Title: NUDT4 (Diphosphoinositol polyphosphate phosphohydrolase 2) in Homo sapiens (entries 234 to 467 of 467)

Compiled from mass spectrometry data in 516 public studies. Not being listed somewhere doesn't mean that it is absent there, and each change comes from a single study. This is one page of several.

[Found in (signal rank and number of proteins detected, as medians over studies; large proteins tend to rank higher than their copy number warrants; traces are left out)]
THP-1 cells | no. 3300 of 6200 (6 studies, 2200 to 4000)
ES-2 cells | no. 2900 of 4800 (1 study)
pelvis bone marrow | no. 3100 of 5500 (1 study)
microglia | no. 3600 of 7200 (1 study)
liver | no. 3000 of 5100 (7 studies, 1300 to 3900)
temporal lobe | no. 2600 of 3800 (1 study)
urothelial tumoroids | no. 2600 of 3800 (1 study)
Caco-2 cells | no. 3400 of 6300 (2 studies, 2300 to 4500)
HaCaT cells | no. 3900 of 8400 (3 studies, 3500 to 4400)
SKM-1 cells | no. 3300 of 6000 (1 study)
GAMG cells | no. 3600 of 7000 (2 studies, 2300 to 4900)
retinal pigment epithelium | no. 3600 of 7100 (1 study)
differentiated neural progenitor cells | no. 3300 of 5900 (1 study)
SK-OV-3 cells | no. 3000 of 4800 (3 studies, 2000 to 3300)
ovarian tumor | no. 3800 of 7700 (2 studies, 3300 to 4200)
HEK293 cells | no. 3600 of 7100 (21 studies, middle half 2800 to 4400)
PLB-985 cells | no. 3300 of 5900 (1 study)
KG-1 cells | no. 3400 of 6000 (1 study)
HL-60 cells | no. 3300 of 5700 (3 studies, 3300 to 3500)
SH-SY5Y cells | no. 4100 of 8700 (7 studies, 2200 to 5300)
CD8+ CAR-T cells | no. 3500 of 6400 (1 study)
HPNE cells | no. 3100 of 4900 (1 study)
MM.1S cells | no. 3500 of 6400 (4 studies, 2400 to 5000)
pancreatic tumor | no. 4000 of 8200 (2 studies, 3100 to 4900)
enteroids | no. 3500 of 6300 (1 study)
KG-1a cells | no. 3400 of 6000 (1 study)
MDA-MB-468 cells | no. 3200 of 5400 (2 studies, 2300 to 4200)
NB4 cells | no. 3400 of 6000 (1 study)
ML-2 cells | no. 3400 of 5800 (1 study)
cholangiocytes | no. 3900 of 7500 (1 study)
pancreatic stroma | no. 3300 of 5300 (1 study)
MOLM-13 cells | no. 3900 of 7600 (2 studies, 3800 to 4000)
pericytes (Homo sapiens with Human immunodeficiency virus 1 with Severe acute respiratory syndrome coronavirus 2) | no. 3600 of 6500 (1 study)
HAP1 cells | no. 3900 of 7400 (6 studies, 2100 to 5200)
iPSC-derived astrocytes | no. 3800 of 6900 (3 studies, 2800 to 3800)
cortical organoids | no. 3200 of 4900 (1 study)
HFFF2 cells | no. 3700 of 6700 (1 study)
naive pluripotent stem cells | no. 3000 of 4300 (1 study)
Huh7 cells (Homo sapiens with SARS coronavirus) | no. 3700 of 6500 (1 study)
OCI-AML2 cells | no. 3600 of 6100 (1 study)
PC-3 cells | no. 3900 of 7200 (4 studies, 3400 to 4800)
Mono-Mac-6 cells | no. 3600 of 6000 (1 study)
SIG-M5 cells | no. 3500 of 5800 (1 study)
prefrontal cortex | no. 4300 of 8500 (1 study)
double-positive cells | no. 3500 of 5800 (1 study)
esophagus | no. 3600 of 5900 (2 studies, 3400 to 3800)
SaOS-2 cells | no. 3900 of 7000 (1 study)
pericytes (Homo sapiens with Severe acute respiratory syndrome coronavirus 2) | no. 3800 of 6500 (1 study)
RS4;11 cells | no. 3600 of 5800 (1 study)
MM6 cells | no. 3600 of 5900 (1 study)
SEM cells | no. 4300 of 8100 (1 study)
ARPE-19 cells | no. 3900 of 6600 (2 studies, 2800 to 4900)
A431 cells | no. 3800 of 6200 (2 studies, 2200 to 5300)
Ramos cells | no. 3900 of 6800 (1 study)
foreskin fibroblasts | no. 3400 of 5100 (2 studies, 2000 to 4800)
osteosarcoma cells | no. 4000 of 7100 (1 study)
QBI-293 cells | no. 4000 of 7000 (1 study)
T-REx-293 cells | no. 4000 of 7100 (2 studies, 3200 to 4900)
tonsil | no. 3400 of 5000 (1 study)
tumor pericytes | no. 3600 of 5600 (1 study)
KCNR cells | no. 4500 of 8700 (1 study)
PANC-1 cells | no. 4300 of 7800 (3 studies, 2900 to 6000)
A549 cells (Homo sapiens with Simian adenovirus Y25 with Severe acute respiratory syndrome coronavirus 2) | no. 3900 of 6400 (1 study)
stem cell-derived cerebral organoids | no. 3600 of 5600 (1 study)
HCCLM3 cells | no. 3700 of 5800 (1 study)
AML blasts | no. 3500 of 5000 (1 study)
H1299 cells | no. 4200 of 7500 (2 studies, 3900 to 4500)
pericytes | no. 3900 of 6500 (1 study)
giant cell tumor of bone cells | no. 4100 of 7000 (1 study)
LS1034 cells | no. 4400 of 7900 (1 study)
MV4-11 cells | no. 4100 of 7000 (4 studies, 2600 to 4400)
OV81.2 cells | no. 4200 of 7200 (1 study)
HFFF2 cells (Homo sapiens with Human betaherpesvirus 5) | no. 4100 of 6800 (1 study)
neurons | no. 3700 of 5800 (1 study)
soleus muscle | no. 3800 of 5800 (1 study)
OPM-2 cells | no. 4500 of 8100 (1 study)
fibroblasts (Homo sapiens with Murine respirovirus) | no. 4300 of 7300 (1 study)
Huh7 cells | no. 4400 of 7900 (6 studies, 1700 to 5900)
CD34+ hematopoietic stem/progenitor cells | no. 4200 of 7000 (1 study)
placenta barrier model | no. 4200 of 7000 (1 study)
fibroblasts | no. 4300 of 7300 (1 study)
SUM159PT cells | no. 3600 of 5300 (1 study)
jejunal mucosa | no. 4000 of 6400 (1 study)
iPSC-derived microglia | no. 4100 of 6700 (2 studies, 3800 to 4400)
low-grade serous ovarian carcinoma cell lines | no. 3700 of 5500 (1 study)
HaCaT cells (Homo sapiens with Human alphaherpesvirus 1) | no. 3800 of 5800 (1 study)
MelJuSo cells | no. 4100 of 6700 (1 study)
EOL-1 cells | no. 3900 of 5900 (1 study)
bone marrow mesenchymal stem cells | no. 4300 of 7100 (1 study)
CD4+ T cells | no. 4500 of 7700 (2 studies, 3700 to 5200)
ME-1 cells | no. 3900 of 5800 (1 study)
intestinal epithelial cell monolayers | no. 3800 of 5500 (1 study)
osteoblasts | no. 4300 of 7100 (1 study)
Huh7 cells (Homo sapiens with MERS coronavirus) | no. 4300 of 6900 (1 study)
organotypic epidermis | no. 4200 of 6700 (1 study)
Flp-In 293 cells | no. 4600 of 7700 (1 study)
patient-derived tumoroids | no. 4300 of 6600 (1 study)
Caco-2 cells (Homo sapiens with Severe acute respiratory syndrome coronavirus 2) | no. 4500 of 7400 (1 study)
iPSC-derived neurons | no. 4400 of 6900 (3 studies, 3100 to 5400)
OCI-AML5 cells | no. 4100 of 5900 (1 study)
293T cells (Homo sapiens with Severe acute respiratory syndrome coronavirus 2) | no. 4600 of 7600 (1 study)
SW1463 cells | no. 5000 of 8600 (1 study)
Huh7 cells (Homo sapiens with Severe acute respiratory syndrome coronavirus 2) | no. 4700 of 7600 (1 study)
293T cells | no. 4700 of 7600 (1 study)
LS174T cells | no. 4200 of 6000 (1 study)
MAST109 cells | no. 5100 of 8700 (1 study)
HEK293 Flp-In cells | no. 5000 of 8400 (1 study)
embryoid bodies | no. 4600 of 7200 (1 study)
LS180 cells | no. 5700 of 11000 (1 study)
SK-N-BE(2) cells | no. 4800 of 7600 (1 study)
renal proximal tubular epithelial cells (Homo sapiens with BK polyomavirus) | no. 4800 of 7500 (1 study)
fibroblasts (Homo sapiens with human cytomegalovirus) | no. 4500 of 6600 (1 study)
Mast97 cells | no. 5200 of 8700 (1 study)
lung | no. 5100 of 8300 (2 studies, 3800 to 6400)
renal proximal tubular epithelial cells | no. 4900 of 7500 (1 study)
HFFF-TERT fibroblasts (Homo sapiens with Human betaherpesvirus 5) | no. 5000 of 7800 (1 study)
cultured cancer cells | no. 5100 of 8300 (1 study)
MIA PaCa-2 cells | no. 5000 of 7700 (2 studies, 4600 to 5300)
liver sinusoidal endothelial cells | no. 4700 of 6800 (1 study)
U-87 MG cells | no. 5100 of 7900 (2 studies, 4500 to 5800)
LM2 cells | no. 5000 of 7100 (1 study)
HT-1080 cells | no. 5300 of 8200 (1 study)
LP-1 cells | no. 5600 of 8100 (1 study)
SK-MEL-28 cells | no. 6500 of 11000 (1 study)
U2OS cells | no. 5900 of 8700 (3 studies, 2400 to 6100)

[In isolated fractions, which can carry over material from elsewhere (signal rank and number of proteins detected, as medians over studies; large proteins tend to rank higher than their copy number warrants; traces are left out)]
MDA-MB-231 cells, cytosol | no. 380 of 4200 (1 study)
seminal plasma, extracellular vesicles | no. 380 of 2200 (1 study)
frontal cortex, sarkosyl-insoluble fraction | no. 440 of 2100 (1 study)
brain microvascular endothelial cells, extracellular vesicles | no. 660 of 2900 (1 study)
engineered vascular tissue, ECM-enriched extract (guanidine) | no. 1900 of 7800 (1 study)
engineered vascular tissue, soluble extract | no. 2400 of 8100 (1 study)

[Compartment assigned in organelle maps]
cytosol | U2OS cells, Flp-In 293 cells, HEK293 cells, SGBS adipocytes, CFBE41o- cells, A549 cells

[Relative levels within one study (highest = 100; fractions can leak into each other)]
SK-BR-3 cells 100, LCC2 cells 80, HCC1954 cells 64, MCF7 cells 59, down to HCC1187 cells 34
HCC1419 cells 100, T47D cells 47, CAL-51 cells 33, HCC38 cells 24, down to SUM149PT cells 15
SUM185PE cells 100, MDA-MB-453 cells 86, MDA-MB-231 cells 48, HCC1937 cells 41, down to HCC2157 cells 33
HT-29 cells 100, induced pluripotent stem cells 38, RKO cells 31
SET-2 cells 100, HEL92.1.7 cells 65, OCI-AML3 cells 40, SD-1 cells 40, down to MV4-11 cells 18
SH-4 cells 100, G-361 cells 48, A375 cells 28, SK-MEL-3 cells 27, down to SK-MEL-1 cells 16
COG-LL-356h cells 100, CCRF-SB cells 79, TALL-104 cells 78, Kasumi-10 cells 72, down to REH cells 13
RPE1 cells 100, U2OS cells 49, HEK293T cells 29, HCT116 cells 28
HuH-6 cells 100, Hep3B cells 83, HepG2 cells 59, Huh7 cells 46, down to HLF cells 14
Huh-6 cells 100, Hep3B cells 83, HepG2 cells 59, Huh7 cells 46, down to HLF cells 14
fractions of neural stem cells: whole 100, cytosol 78, nucleus 27
K562 cells 100, MOLM-16 cells 57, NOMO-1 cells 46

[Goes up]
human 22Rv1 prostate cancer cells vs human RWPE-1 benign prostate epithelial cells; 22Rv1 prostate cancer cells vs benign RWPE-1 cells, both in MEM: 3.2x (n=3)
primary B cells isolated from human peripheral blood and cultured; EBV infection (4 days) vs uninfected: 1.4x (n=3)
primary B cells isolated from human peripheral blood and cultured; EBV infection (7 days) vs uninfected: 1.7x (n=3)
primary B cells isolated from human peripheral blood and cultured; EBV infection (14 days) vs uninfected: 2x (n=3)
primary B cells isolated from human peripheral blood and cultured; EBV infection (28 days) vs uninfected: 1.9x (n=3)
human Calu-3 cells; SARS-CoV-2 infection (24 h) vs mock: 1.4x (n=3)
cultured human cells (FamB set); Torin plus ATR inhibitor vs Torin alone: 1.6x (n=4)
microdissected parenchymal regions of pancreas from pancreatic ductal adenocarcinoma patients; neoplastic parenchyma vs histologically healthy acinar parenchyma: 2x (n=9)
human HCCLM3 hepatocellular carcinoma cells; TGFB1 (10 ng/mL, 48 h) vs untreated: 1.6x (n=3)
human HEK293T cells; 10-fold excess cysteine vs complete medium (24 h): 1.6x (n=4)
human HEK293T cells; MG132 vs DMSO in cysteine-free medium: 1.9x (n=4)
CD34-positive hematopoietic stem cells from mobilized peripheral blood of healthy donors, expanded in vitro; 14 days on 2D polystyrene vs day 0: 2.1x (n=4)
CD34-positive hematopoietic stem cells from mobilized peripheral blood of healthy donors, expanded in vitro; 14 days on 3D PDMS scaffolds vs day 0: 2.3x (n=4)
hepatic progenitor cells (day 9 of differentiation) derived from human embryonic stem cells; HNF4A DNA-binding domain deletion vs wild type, at day 9: 3x (n=4)
human HT-29 colorectal adenocarcinoma cells; 25 µM mitragynine (24 h) vs DMSO vehicle: 1.7x (n=5)
human Huh7 hepatoma cells; 10 mM FAC vs untreated: 1.7x (n=4)
human Huh7 hepatoma cells; 1 mM FAC with copper vs untreated: 1.5x (n=4)
proliferative early-passage human IMR90 lung fibroblasts; DMAG-17 (3 days) vs untreated: 1.5x (n=3)
day-12 induced neurons derived from human H9 embryonic stem cells; ATG12 knockout vs wild type: 3.7x (n=3)
human iPSC-derived cardiomyocytes; day 60 vs day 5 of maturation, cTnC D65A mutant: 2.5x (n=3)
human iPSC-derived endothelial cells vs human induced pluripotent stem cells; iPSC-derived endothelial cells (day 21) vs undifferentiated iPSCs: 3.7x (n=3)
human Ff-I01 iPSCs differentiated into hepatocyte-like cells in 2D culture; day 4 of differentiation vs day 0 iPSCs: 5.8x (n=2)
human Ff-I01 iPSCs differentiated into hepatocyte-like cells in 2D culture; day 7 of differentiation vs day 0 iPSCs: 4.6x (n=3)
human Ff-I01 iPSCs differentiated into hepatocyte-like cells in 2D culture; day 9 of differentiation vs day 0 iPSCs: 1.9x (n=3)
human LNCaP prostate cancer cells vs human RWPE-1 benign prostate epithelial cells; LNCaP prostate cancer cells vs benign RWPE-1 cells, both in MEM: 1.9x (n=3)
human MCF-7 breast cancer cells; FGF2 (24 h) vs control: 1.9x (n=3)
human MCF-7 breast cancer cells; FGF4 (24 h) vs control: 1.7x (n=3)
human MCF7 breast cancer cells; tamoxifen-resistant (TAMR) vs parental, both serum-starved and unstimulated: 2.7x (n=3)
human MDA-MB-231 breast cancer cells; palbociclib (7 days) vs DMSO, serum-free medium for the last 24 h: 1.3x (n=3)
WHO grade I meningioma tumour tissue from patients; formalin-fixed paraffin-embedded vs fresh frozen preservation: 1.9x (n=8)
human MHH-ES-1 Ewing sarcoma cells with doxycycline-inducible EWSR1-FLI1 shRNA; doxycycline-induced EWSR1-FLI1 knockdown vs untreated: 2.3x (n=3)
primary human myotubes differentiated in culture from skeletal muscle myoblasts in serum-free medium; IGF1 supplementation vs none, day 8 of differentiation: 2.3x (n=4)
primary human myotubes differentiated in culture from skeletal muscle myoblasts in serum-free medium; IGF1 supplementation vs none, day 10 of differentiation: 2.6x (n=4)
human NCI-H660 cells; compound T (48 h) vs DMSO: 1.8x (n=3)
hSYN1::dTomato-positive cells FACS-sorted from telencephalic organoids grown from human H9 dual reporter stem cells; day 120 vs day 40 in hSYN1::dTomato+ neurons: 2.1x (n=3)
human PC3 prostate cancer cells vs human RWPE-1 benign prostate epithelial cells; PC3 prostate cancer cells vs benign RWPE-1 cells, both in MEM: 2.1x (n=3)
human SU-DHL-6 diffuse large B cell lymphoma cells; DOT1L inhibitor plus EZH2 inhibitor vs DMSO: 1.5x (n=4)
human SW1222 colorectal cancer cells; hypoxia vs normoxia, both at pH 6.4: 1.6x (n=3)
in vitro stimulated primary human T cells; chronic vs acute stimulation at day 6: 2.4x (n=3)
in vitro stimulated primary human T cells; chronic vs acute stimulation at day 8: 3.2x (n=3)
intact dorsal forebrain-enriched telencephalic organoids grown from human H9 embryonic stem cells; day 60 vs day 40: 1.3x (n=3)

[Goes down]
primary normal human bronchial epithelial cells (NHBE) grown in culture; SARS-CoV-2 infection vs mock, both vehicle-treated: 1.9x (n=6)
human Calu-3 lung adenocarcinoma cells; ancestral SARS-CoV-2 (7 days) vs UV-inactivated ancestral virus: 1.4x (n=3)
human neocortex-derived neuroepithelial stem cell cultures; 30 days of differentiation vs undifferentiated stem cells: 6.1x (n=3)
human neocortex-derived neuroepithelial stem cell cultures; 60 days of differentiation vs undifferentiated stem cells: 7.3x (n=3)
human neocortex-derived neuroepithelial stem cell cultures; 90 days of differentiation vs undifferentiated stem cells: 5.2x (n=3)
human neocortex-derived neuroepithelial stem cell cultures; 120 days of differentiation vs undifferentiated stem cells: 3.2x (n=2)
adipocytes differentiated in culture from stromal vascular fraction cells of human subcutaneous adipose tissue; rosiglitazone vs solvent control: 1.6x (n=7)
frontal cortex tissue homogenates from human donors; Alzheimer's disease (Braak 4-6) vs non-demented controls (Braak 0-3): 1.5x (n=30)
frontal cortex tissue homogenates from human donors; cerebral amyloid angiopathy vs non-demented controls (Braak 0-3): 1.8x (n=5)
human gingival fibroblasts cultured in vitro; HSV-1 infection 36 h vs 0 h: 1.6x (n=3)
left ventricular myocardium of adult women; non-peripartum cardiomyopathy vs healthy donors: 1.4x (n=4)
human HEK293 cells; FLAG-UPF3A overexpression vs wild type: quantified only in wild type (n=4)
human Huh7 hepatoma cells; 10 mM FAC with copper vs 10 mM FAC alone: 1.6x (n=4)
human KOLF2.1J iPSCs differentiated into neurons in culture; day 3 of neuronal differentiation vs undifferentiated iPSCs: 1.7x (n=5)
human KOLF2.1J iPSCs differentiated into neurons in culture; day 7 of neuronal differentiation vs undifferentiated iPSCs: 2.7x (n=5)
human KOLF2.1J iPSCs differentiated into neurons in culture; day 10 of neuronal differentiation vs undifferentiated iPSCs: 2x (n=5)
human KOLF2.1J iPSCs differentiated into neurons in culture; day 14 of neuronal differentiation vs undifferentiated iPSCs: 1.8x (n=5); this study has 2 more such comparisons
human Ff-I01 iPSCs differentiated into hepatocyte-like cells in 2D culture; day 17 of differentiation vs day 0 iPSCs: 2.5x (n=2)
human Ff-I01 iPSCs differentiated into hepatocyte-like cells in 2D culture; day 21 of differentiation vs day 0 iPSCs: 1.8x (n=3)
human JeKo-1 mantle cell lymphoma cells with CRISPR activation; CTL019 CAR-T cells (3 days) vs no CAR-T cells, non-targeting control: 1.6x (n=3)
human K029A melanoma cells; chronic BRAF-inhibitor resistant vs parental, both DMSO-treated: 2.4x (n=3)
human LUHMES cells differentiated towards neurons in culture; day 15 of differentiation vs day 0, wild type: 3.6x (n=3)
primary human myotubes differentiated in culture from skeletal muscle myoblasts in serum-free medium; day 10 vs day 1 of differentiation, without IGF1: 2.8x (n=4)
human PANC-1 pancreatic cancer cells; PRLX-93936 (500 nM, 10 h) vs DMSO: 1.7x (n=3)
pancreatic cells differentiated in vitro from human embryonic stem cell line HUES8; day 59 duct-like organoids vs day 13 pancreatic progenitors: 1.6x (n=3)
human PaTu-8902 pancreatic cancer cells; 500 nM brequinar (7 days) vs DMSO: 1.4x (n=3)
in vitro differentiated human SGBS adipocytes; 10 µM TBBPS vs DMSO (4 days): 1.6x (n=4)
in vitro differentiated human SGBS adipocytes; rosiglitazone vs DMSO (8 days): 1.8x (n=3)
in vitro differentiated human SGBS adipocytes; 10 µM TBBPS vs DMSO (8 days): 1.8x (n=4)
in vitro differentiated human SGBS adipocytes; 10 µM TCBPS vs DMSO (8 days): 1.6x (n=4)
PMA-differentiated human THP-1 macrophages vs human THP-1 cells; PMA-differentiated M0 macrophages vs undifferentiated THP-1 monocytes: 3.5x (n=3)
human naive pluripotent stem cells differentiated in 2D culture toward trophectoderm; 2% DMSO vs N2B27 medium without DMSO: 1.7x
human U1 promonocytic cells latently infected with HIV-1; prostratin vs untreated: 1.5x (n=3)
human UM-Chor1 chordoma cells expressing Cas9; TBXT-inhibiting DARPin D4 vs control DARPin E3_5, both with non-targeting sgRNA: 2.5x (n=3)
human UM-Chor1 chordoma cells expressing Cas9; TBXT-inhibiting DARPin D4 vs control DARPin E3_5, both with IGFBP3 knockout: 2.4x (n=3)

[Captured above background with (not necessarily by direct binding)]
streptavidin pull-downs of biotinylated proteins from human MRC-5/hTERT lung fibroblasts expressing TurboID fusions; STAT1-TurboID vs TurboID-GFP, no IFN-α2: quantified only in STAT1 0 min (n=3)
streptavidin pull-downs of biotinylated proteins from human MRC-5/hTERT lung fibroblasts expressing TurboID fusions; STAT1-TurboID vs TurboID-GFP, both with IFN-α2 for 20 min: quantified only in STAT1 20 min (n=3)

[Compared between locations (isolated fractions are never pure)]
Homo sapiens; primary adipocytes vs stromal vascular fraction: 2.1x higher (n=7)
Homo sapiens; blood outgrowth endothelial cells vs umbilical vein endothelial cells, both untreated: 1.7x lower (n=3)
Homo sapiens CD4+ T cells; nucleus vs cytosol, resting cells: 4.8x lower (n=3)
Homo sapiens CD4+ T cells; membrane/organelle fraction vs cytosol, resting cells: 3.9x lower (n=3)
Homo sapiens; immortalized HCMEC/D3 cells vs primary HBMVEC: 2.4x lower (n=3)
Homo sapiens; HCT116 vs HCT15 cells, both with BSA vehicle: 1.6x lower (n=6)
Homo sapiens; HepG2 cells vs PH5CH hepatocytes: 2x higher (n=3)
Homo sapiens; HT-29 cells vs iPSCs: 2.6x higher (n=3)
sorted cells of the IDH1-mutant astrocytoma-derived line LGG275 after growth factor withdrawal; CD44-negative GLAST-negative oligodendrocyte-like cells vs CD44-positive GLAST-positive astrocyte-like cells: 3.2x lower (n=3)
human neural stem cells; nucleus vs whole cell input: 3.8x lower (n=4)
human neural stem cells; nucleus vs cytosol: 2.9x lower (n=4)
Homo sapiens; hSYN1::dTomato+ neurons vs SOX2::EGFP+ progenitors at day 60: 1.4x lower (n=3)